Apbb1, Amyloid beta precursor protein binding family B member 1 in Rattus norvegicus

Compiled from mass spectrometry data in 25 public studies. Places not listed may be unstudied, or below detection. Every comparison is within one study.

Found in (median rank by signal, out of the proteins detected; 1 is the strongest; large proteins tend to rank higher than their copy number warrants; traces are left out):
  heart ventricle | #610 of 2100 (1 study)
  INS-1E cells | #2300 of 10000 (1 study)
  cortical neurons | #2100 of 4700 (1 study)
  neurointermediate lobe of pituitary | #3000 of 7400 (2 studies, 2900 to 3200)
  cerebellar white matter | #2500 of 4900 (1 study)
  brain | #2800 of 6100 (2 studies, 2500 to 3000)
  cerebellum molecular layer | #2600 of 5100 (1 study)
  medial amygdala | #2600 of 4500 (1 study)
  hippocampus | #2700 of 4800 (5 studies, 2200 to 4000)
  spinal cord | #3100 of 5500 (2 studies, 2700 to 3600)
  lateral septum | #2600 of 3800 (1 study)
  left ventricle | #3300 of 5400 (1 study)
  trigeminal ganglion | #3100 of 4800 (1 study)
  frontal cortex | #3700 of 6700 (1 study)
  left atrium | #3500 of 5600 (1 study)
  right atrium | #3600 of 5700 (1 study)
  heart | #4100 of 6700 (1 study)
  bone marrow mesenchymal stromal cells | #4600 of 7300 (1 study)
  cultured neuronal cells | #4400 of 6300 (1 study)

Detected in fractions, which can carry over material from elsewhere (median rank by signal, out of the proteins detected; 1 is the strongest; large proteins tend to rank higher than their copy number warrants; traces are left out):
  INS-1E cells, cytoplasm | #1700 of 6800 (1 study)

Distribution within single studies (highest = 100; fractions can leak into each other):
  fractions of INS-1E cells: cytoplasm 100, whole 65, nucleus 49, membranes 29

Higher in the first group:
  1 day of differentiation vs undifferentiated myoblasts, in membrane-enriched fraction of rat L6 myoblast cell line differentiated into myotubes: 1.3x (n=3)

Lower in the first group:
  thapsigargin 200 nM (24 h) vs untreated, in rat INS-1E insulinoma cells: 1.6x (n=2)

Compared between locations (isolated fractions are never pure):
  membrane fraction vs total lysate, in Rattus norvegicus INS-1E cells: 2.8x lower (n=3)